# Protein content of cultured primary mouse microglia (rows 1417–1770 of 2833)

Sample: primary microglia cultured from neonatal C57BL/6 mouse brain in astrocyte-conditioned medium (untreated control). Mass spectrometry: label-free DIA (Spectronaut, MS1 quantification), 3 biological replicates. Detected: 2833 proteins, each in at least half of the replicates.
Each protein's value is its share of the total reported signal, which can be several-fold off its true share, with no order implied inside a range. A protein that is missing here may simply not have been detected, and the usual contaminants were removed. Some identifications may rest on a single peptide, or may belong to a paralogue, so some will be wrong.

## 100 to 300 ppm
Abcd1 (ATP-binding cassette sub-family D member 1); Abcf1 (ATP-binding cassette sub-family F member 1); Adsl (Adenylosuccinate lyase); Afg3l2 (Mitochondrial inner membrane m-AAA protease component AFG3L2); Ahsa1 (Activator of 90 kDa heat shock protein ATPase homolog 1); Aifm2 (Ferroptosis suppressor protein 1); Ap3s1 (AP-3 complex subunit sigma-1); Apip (Methylthioribulose-1-phosphate dehydratase); Casp1 (Caspase-1); Cbl (E3 ubiquitin-protein ligase CBL); Cbx3 (Chromobox protein homolog 3); Chmp2a (Charged multivesicular body protein 2a); Chmp3 (Charged multivesicular body protein 3); Commd3 (COMM domain-containing protein 3).
Creld1 (Protein disulfide isomerase Creld1); Csde1 (Cold shock domain-containing protein E1); Cyp4v2 (Cytochrome P450 4V2); Dazap1 (DAZ-associated protein 1); Dbnl (Drebrin-like protein); Dcakd (Dephospho-CoA kinase domain-containing protein); Ddx6 (Probable ATP-dependent RNA helicase DDX6); Dhrs7b (Dehydrogenase/reductase SDR family member 7B); Emc7 (Endoplasmic reticulum membrane protein complex subunit 7); Ephb2/Epha7 (Ephrin type-B receptor 2); Eps15l1 (Epidermal growth factor receptor substrate 15-like 1); Ermp1 (Endoplasmic reticulum metallopeptidase 1); Fkbp15 (FK506-binding protein 15); Galnt7 (N-acetylgalactosaminyltransferase 7).
Gcdh (Glutaryl-CoA dehydrogenase, mitochondrial); Grpel1 (GrpE protein homolog 1, mitochondrial); Hibch (3-hydroxyisobutyryl-CoA hydrolase, mitochondrial); Hmgcs1 (Hydroxymethylglutaryl-CoA synthase, cytoplasmic); Hsd17b8 ((3R)-3-hydroxyacyl-CoA dehydrogenase); Impdh2 (Inosine-5'-monophosphate dehydrogenase 2); Ist1 (IST1 homolog); Lgmn (Legumain); Mboat7 (Membrane-bound acylglycerophosphatidylinositol O-acyltransferase MBOAT7); Mmp12 (Macrophage metalloelastase); Mrpl19 (Large ribosomal subunit protein bL19m); Mrpl37 (Large ribosomal subunit protein mL37); Mybbp1a (Myb-binding protein 1A); Ndufa7 (NADH dehydrogenase [ubiquinone] 1 alpha subcomplex subunit 7).
Ndufb9 (NADH dehydrogenase [ubiquinone] 1 beta subcomplex subunit 9); Nmes1 (Normal mucosa of esophagus-specific gene 1 protein); Nrp1 (Neuropilin-1); Odr4 (Protein odr-4 homolog); Osbpl9 (Oxysterol-binding protein-related protein 9); Ostc (Oligosaccharyltransferase complex subunit OSTC); Pald1 (Paladin); Pdxdc1 (Pyridoxal-dependent decarboxylase domain-containing protein 1); Plekho2 (Pleckstrin homology domain-containing family O member 2); Prpf8 (Pre-mRNA-processing-splicing factor 8); Psen2 (Presenilin-2); Ptdss2 (Phosphatidylserine synthase 2); Purb (Transcriptional regulator protein Pur-beta); Rab24 (Ras-related protein Rab-24).
Rbm14 (RNA-binding protein 14); Rbm8a (RNA-binding protein 8A); Rdh14 (Retinol dehydrogenase 14); Rela (Transcription factor p65); Sdhd (Succinate dehydrogenase [ubiquinone] cytochrome b small subunit, mitochondrial); Sirpa (Tyrosine-protein phosphatase non-receptor type substrate 1); Slc6a11 (Sodium- and chloride-dependent GABA transporter 3); Srp54 (Signal recognition particle subunit SRP54); Srsf6 (Serine/arginine-rich splicing factor 6); Tgm2 (Protein-glutamine gamma-glutamyltransferase 2); Tmem11 (Transmembrane protein 11, mitochondrial); Tmx2 (Thioredoxin-related transmembrane protein 2); Tomm34 (Mitochondrial import receptor subunit TOM34); Top1 (DNA topoisomerase 1).
Tsg101 (Tumor susceptibility gene 101 protein); Txn2 (Thioredoxin, mitochondrial); Usp9x (Ubiquitin carboxyl-terminal hydrolase 9X); Vkorc1l1 (Vitamin K epoxide reductase complex subunit 1-like protein 1); Vps26c (Vacuolar protein sorting-associated protein 26C); Vps45 (Vacuolar protein sorting-associated protein 45); Wbp2 (WW domain-binding protein 2); Yars1 (Tyrosine--tRNA ligase, cytoplasmic).

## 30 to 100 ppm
Aacs (Acetoacetyl-CoA synthetase); Abca1 (Phospholipid-transporting ATPase ABCA1); Abcc3 (ATP-binding cassette sub-family C member 3); Abcd3 (ATP-binding cassette sub-family D member 3); Abcf2 (ATP-binding cassette sub-family F member 2); Abhd6 (Monoacylglycerol lipase ABHD6); Aco1 (Cytoplasmic aconitate hydratase); Acot13 (Acyl-coenzyme A thioesterase 13); Acp6 (Lysophosphatidic acid phosphatase type 6); Acsl5 (Long-chain-fatty-acid--CoA ligase 5); Adgre1 (Adhesion G protein-coupled receptor E1).
Adk (Adenosine kinase); Agfg1 (Arf-GAP domain and FG repeat-containing protein 1); Aif1 (Allograft inflammatory factor 1); Akt1 (RAC-alpha serine/threonine-protein kinase); Anp32a (Acidic leucine-rich nuclear phosphoprotein 32 family member A); Apbb1ip (Amyloid beta A4 precursor protein-binding family B member 1-interacting protein); Arap1 (Arf-GAP with Rho-GAP domain, ANK repeat and PH domain-containing protein 1); Arfgap2 (ADP-ribosylation factor GTPase-activating protein 2); Arhgef2 (Rho guanine nucleotide exchange factor 2); Arl6ip1 (ADP-ribosylation factor-like protein 6-interacting protein 1); Arpc1a (Actin-related protein 2/3 complex subunit 1A).
Arrb2 (Beta-arrestin-2); Atp13a2 (Polyamine-transporting ATPase 13A2); Atp6ap2 (Renin receptor); Atp8a1 (Phospholipid-transporting ATPase IA); Atxn10 (Ataxin-10); Aup1 (Lipid droplet-regulating VLDL assembly factor AUP1); Bpnt2 (Golgi-resident adenosine 3',5'-bisphosphate 3'-phosphatase); Btf3l4 (Transcription factor BTF3 homolog 4); C1qc (Complement C1q subcomponent subunit C); Caprin1 (Caprin-1); Cars1 (Cysteine--tRNA ligase, cytoplasmic).
Cbr3 (Carbonyl reductase [NADPH] 3); Cd14 (Monocyte differentiation antigen CD14); Cdipt (CDP-diacylglycerol--inositol 3-phosphatidyltransferase); Chmp4b (Charged multivesicular body protein 4b); Cisd1 (CDGSH iron-sulfur domain-containing protein 1); Cln8 (Protein CLN8); Clptm1 (Putative lipid scramblase CLPTM1); Cltb (Clathrin light chain B); Cnn2 (Calponin-2); Cnpy2 (Protein canopy homolog 2); Commd10 (COMM domain-containing protein 10).
Commd4 (COMM domain-containing protein 4); Commd7 (COMM domain-containing protein 7); Comt (Catechol O-methyltransferase); Copg2 (Coatomer subunit gamma-2); Cops4 (COP9 signalosome complex subunit 4); Cops6 (COP9 signalosome complex subunit 6); Coq9 (Ubiquinone biosynthesis protein COQ9, mitochondrial); Cpox (Oxygen-dependent coproporphyrinogen-III oxidase, mitochondrial); Crk (Adapter molecule crk); Cryz (Quinone oxidoreductase); Ctnna1 (Catenin alpha-1).
Cttn (Src substrate cortactin); Cul4a (Cullin-4A); Cyp20a1 (Cytochrome P450 20A1); Dclk1 (Serine/threonine-protein kinase DCLK1); Dcxr (L-xylulose reductase); Ddah2 (Putative hydrolase DDAH2); Ddt (D-dopachrome decarboxylase); Derl2 (Derlin-2); Dglucy (D-glutamate cyclase, mitochondrial); Diaph1 (Protein diaphanous homolog 1); Dock8 (Dedicator of cytokinesis protein 8).
Dram2 (DNA damage-regulated autophagy modulator protein 2); Dusp3 (Dual specificity protein phosphatase 3); Eif1a/Eif1ax (Eukaryotic translation initiation factor 1A); Elmo2 (Engulfment and cell motility protein 2); Emc3 (ER membrane protein complex subunit 3); Emc4 (ER membrane protein complex subunit 4); Endog (Endonuclease G, mitochondrial); Eps15 (Epidermal growth factor receptor substrate 15); Erbin (Erbin); Erg28 (Ergosterol biosynthetic protein 28 homolog); Esyt2 (Extended synaptotagmin-2).
Ewsr1 (RNA-binding protein EWS); Exoc2 (Exocyst complex component 2); Exoc3 (Exocyst complex component 3); Fcgr3 (Low affinity immunoglobulin gamma Fc region receptor III); Fech (Ferrochelatase, mitochondrial); Fkbp8 (Peptidyl-prolyl cis-trans isomerase FKBP8); Flii (Protein flightless-1 homolog); Flot1 (Flotillin-1); Fmnl2 (Formin-like protein 2); Fxr1 (RNA-binding protein FXR1); Galnt2 (Polypeptide N-acetylgalactosaminyltransferase 2).
Gart (Trifunctional purine biosynthetic protein adenosine-3); Gbp2 (Guanylate-binding protein 2); Gfm1 (Elongation factor G, mitochondrial); Ggh (Gamma-glutamyl hydrolase); Git2 (ARF GTPase-activating protein GIT2); Glg1 (Golgi apparatus protein 1); Glmp (Glycosylated lysosomal membrane protein); Gmppb (Mannose-1-phosphate guanylyltransferase catalytic subunit beta); Gnai3 (Guanine nucleotide-binding protein G(i) subunit alpha-3); Gpaa1 (GPI-anchor transamidase component GPAA1); Gpd1l (Glycerol-3-phosphate dehydrogenase 1-like protein).
Gps1 (COP9 signalosome complex subunit 1); Gpx4 (Phospholipid hydroperoxide glutathione peroxidase GPX4); Grhpr (Glyoxylate reductase/hydroxypyruvate reductase); Gsdmd (Gasdermin-D); Gss (Glutathione synthetase); Gvin1 (Interferon-induced very large GTPase 1); Hdgf (Hepatoma-derived growth factor); Hdhd2 (Haloacid dehalogenase-like hydrolase domain-containing protein 2); Hip1 (Huntingtin-interacting protein 1); Hspa4l (Heat shock 70 kDa protein 4L); Hvcn1 (Voltage-gated hydrogen channel 1).
Iars1 (Isoleucine--tRNA ligase, cytoplasmic); Icam1 (Intercellular adhesion molecule 1); Ide (Insulin-degrading enzyme); Idua (Alpha-L-iduronidase); Ifi30 (Gamma-interferon-inducible lysosomal thiol reductase); Ifitm3 (Interferon-induced transmembrane protein 3); Ilf3 (Interleukin enhancer-binding factor 3); Itga6 (Integrin alpha-6); Itgal (Integrin alpha-L); Kdsr (3-ketodihydrosphingosine reductase); Kiaa2013 (Uncharacterized protein KIAA2013).
Lactb2 (Endoribonuclease LACTB2); Lars1 (Leucine--tRNA ligase, cytoplasmic); Lbr (Delta(14)-sterol reductase LBR); Lclat1 (Lysocardiolipin acyltransferase 1); Leprot (Leptin receptor gene-related protein); Lmbrd1 (Lysosomal cobalamin transport escort protein LMBD1); Lsm3 (U6 snRNA-associated Sm-like protein LSm3); Lss (Lanosterol synthase); Map1s (Microtubule-associated protein 1S); Mbnl2/Mbnl1 (Muscleblind-like protein 2); Mcur1 (Mitochondrial calcium uniporter regulator 1).
Mfsd5 (Molybdate-anion transporter); Mien1 (Migration and invasion enhancer 1); Mink1 (Misshapen-like kinase 1); Mob1a (MOB kinase activator 1A); Mob4 (MOB-like protein phocein); Mpst (3-mercaptopyruvate sulfurtransferase); Mrpl28 (Large ribosomal subunit protein bL28m); Mrpl38 (Large ribosomal subunit protein mL38); Mrpl4 (Large ribosomal subunit protein uL4m); Mrpl47 (Large ribosomal subunit protein uL29m); Mrpl9 (Large ribosomal subunit protein bL9m).
Mtap (S-methyl-5'-thioadenosine phosphorylase); Mthfd2 (Bifunctional methylenetetrahydrofolate dehydrogenase/cyclohydrolase, mitochondrial); Mthfs (5-formyltetrahydrofolate cyclo-ligase); Mtx1 (Metaxin-1); Myo1f (Unconventional myosin-If); Myo5a (Unconventional myosin-Va); Myo9b (Unconventional myosin-IXb); Naa15 (N-alpha-acetyltransferase 15, NatA auxiliary subunit); Nadk2 (NAD kinase 2, mitochondrial); Ncln (BOS complex subunit NCLN); Ndrg2 (Protein NDRG2).
Ndufa11 (NADH dehydrogenase [ubiquinone] 1 alpha subcomplex subunit 11); Ndufaf2 (NADH dehydrogenase [ubiquinone] 1 alpha subcomplex assembly factor 2); Ndufb11 (NADH dehydrogenase [ubiquinone] 1 beta subcomplex subunit 11, mitochondrial); Nenf (Neudesin); Nfkb2 (Nuclear factor NF-kappa-B p100 subunit); Nit1 (Deaminated glutathione amidase); Nt5c2 (Cytosolic purine 5'-nucleotidase); Nt5dc3 (5'-nucleotidase domain-containing protein 3); Nup155 (Nuclear pore complex protein Nup155); Nup62 (Nuclear pore glycoprotein p62); Nup93 (Nuclear pore complex protein Nup93).
Oga (Protein O-GlcNAcase); Osbpl11 (Oxysterol-binding protein-related protein 11); Pabpn1 (Polyadenylate-binding protein 2); Palld (Palladin); Pals2 (Protein PALS2); Papss1 (Bifunctional 3'-phosphoadenosine 5'-phosphosulfate synthase 1); Pcmt1 (Protein-L-isoaspartate(D-aspartate) O-methyltransferase); Pdlim4 (PDZ and LIM domain protein 4); Pgm2 (Phosphopentomutase); Pgpep1 (Pyroglutamyl-peptidase 1); Pigt (GPI-anchor transamidase component PIGT).
Plpp3 (Phospholipid phosphatase 3); Poglut2 (Protein O-glucosyltransferase 2); Poglut3 (Protein O-glucosyltransferase 3); Ppa1 (Inorganic pyrophosphatase); Ppid (Peptidyl-prolyl cis-trans isomerase D); Ppp1cb (Serine/threonine-protein phosphatase PP1-beta catalytic subunit); Ppp1r7 (Protein phosphatase 1 regulatory subunit 7); Preb (Guanine nucleotide-exchange factor SEC12); Prkcd (Protein kinase C delta type); Prpf40a (Pre-mRNA-processing factor 40 homolog A); Prpsap2 (Phosphoribosyl pyrophosphate synthase-associated protein 2).
Psmd4 (26S proteasome non-ATPase regulatory subunit 4); Psmd8 (26S proteasome non-ATPase regulatory subunit 8); Ptcd3 (Small ribosomal subunit protein mS39); Ptpmt1 (Phosphatidylglycerophosphatase and protein-tyrosine phosphatase 1); Pts (6-pyruvoyl tetrahydrobiopterin synthase); Pura (Transcriptional activator protein Pur-alpha); Pycr2 (Pyrroline-5-carboxylate reductase 2); Pyroxd2 (Pyridine nucleotide-disulfide oxidoreductase domain-containing protein 2); Rab12 (Ras-related protein Rab-12); Rab19 (Ras-related protein Rab-19); Rab6b (Ras-related protein Rab-6B).
Rangap1 (Ran GTPase-activating protein 1); Rap2c (Ras-related protein Rap-2c); Rcc2 (Protein RCC2); Rdh11 (Retinol dehydrogenase 11); Rftn1 (Raftlin); Rmdn3 (Regulator of microtubule dynamics protein 3); Rpl28 (Large ribosomal subunit protein eL28); Rps21 (Small ribosomal subunit protein eS21); Rps28 (Small ribosomal subunit protein eS28); RtcA (RNA 3'-terminal phosphate cyclase); Rtn1 (Reticulon-1).
Rufy1 (RUN and FYVE domain-containing protein 1); Rundc3a (RUN domain-containing protein 3A); Ruvbl1 (RuvB-like 1); S100a6 (Protein S100-A6); Sarnp (SAP domain-containing ribonucleoprotein); Sart3 (Spliceosome associated factor 3, U4/U6 recycling protein); Sec62 (Translocation protein SEC62); Serpina3n (Serine protease inhibitor A3N); Sf3a1 (Splicing factor 3A subunit 1); Sf3b1 (Splicing factor 3B subunit 1); Sh3kbp1 (SH3 domain-containing kinase-binding protein 1).
Skap2 (Src kinase-associated phosphoprotein 2); Slc17a5 (Sialin); Slc27a1 (Long-chain fatty acid transport protein 1); Slc27a4 (Long-chain fatty acid transport protein 4); Slc33a1 (Acetyl-coenzyme A transporter 1); Smpd2 (Sphingomyelin phosphodiesterase 2); Snap29 (Synaptosomal-associated protein 29); Snf8 (Vacuolar-sorting protein SNF8); Snrnp40 (U5 small nuclear ribonucleoprotein 40 kDa protein); Snrpa1 (U2 small nuclear ribonucleoprotein A'); Snx27 (Sorting nexin-27).
Snx8 (Sorting nexin-8); Spg21 (Maspardin); Spns1 (Protein spinster homolog 1); Spr (Sepiapterin reductase); Spryd7 (SPRY domain-containing protein 7); Srgap2 (SLIT-ROBO Rho GTPase-activating protein 2); Stat3 (Signal transducer and activator of transcription 3); Stub1 (E3 ubiquitin-protein ligase CHIP); Stx6 (Syntaxin-6); Stxbp2 (Syntaxin-binding protein 2); Syngr2 (Synaptogyrin-2).
Synj1 (Synaptojanin-1); Tars2 (Threonine--tRNA ligase, mitochondrial); Tbc1d13 (TBC1 domain family member 13); Tbcb (Tubulin-folding cofactor B); Tecpr1 (Tectonin beta-propeller repeat-containing protein 1); Tia1/Tial1 (Cytotoxic granule associated RNA binding protein TIA1); Tk2 (Thymidine kinase 2, mitochondrial); Tmem254 (Transmembrane protein 254); Tom1 (Target of Myb1 membrane trafficking protein); Tomm5 (Mitochondrial import receptor subunit TOM5 homolog); Tor3a (Torsin-3A).
Tppp3 (Tubulin polymerization-promoting protein family member 3); Trappc4 (Trafficking protein particle complex subunit 4); Trim14 (Tripartite motif-containing protein 14); Trpv2 (Transient receptor potential cation channel subfamily V member 2); Uba2 (SUMO-activating enzyme subunit 2); Ube2j1 (Ubiquitin-conjugating enzyme E2 J1); Ube2k (Ubiquitin-conjugating enzyme E2 K); Ube3a (Ubiquitin-protein ligase E3A); Ubr4 (E3 ubiquitin-protein ligase UBR4); Ubxn1 (UBX domain-containing protein 1); Uckl1 (Uridine-cytidine kinase-like 1).
Vamp3/Vamp2 (Vesicle-associated membrane protein 3); Vmp1 (Vacuole membrane protein 1); Vps26b (Vacuolar protein sorting-associated protein 26B); Vps33a (Vacuolar protein sorting-associated protein 33A); Vti1b (Vesicle transport through interaction with t-SNAREs homolog 1B); Was (Actin nucleation-promoting factor WAS); Washc2 (WASH complex subunit 2); Wdr81 (WD repeat-containing protein 81); Xpnpep1 (Xaa-Pro aminopeptidase 1); Yipf4 (Protein YIPF4); Ywhag (14-3-3 protein gamma).
Zranb2 (Zinc finger Ran-binding domain-containing protein 2).